Diglucosylglycerate octanoyltransferase (octT), Mycolicibacterium smegmatis

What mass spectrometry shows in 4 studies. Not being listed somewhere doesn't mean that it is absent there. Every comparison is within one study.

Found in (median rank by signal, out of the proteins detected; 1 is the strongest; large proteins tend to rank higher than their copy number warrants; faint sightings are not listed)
cultured cells  #2000 of 3500 (3 studies, 1200 to 2000)

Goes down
heat shock 45 °C for 3 h vs 37 °C, wild type — Mycolicibacterium smegmatis MC2 155 cultures grown in 7H9 medium — 1.6× (n=3)
ΔaltRP deletion vs ΔaltRP complemented with the altRP operon, zinc-limited — ribosomes purified by sucrose cushion from Mycolicibacterium smegmatis mc2155 cultured in Sauton's medium without zinc supplementation — quantified only in complemented (n=5)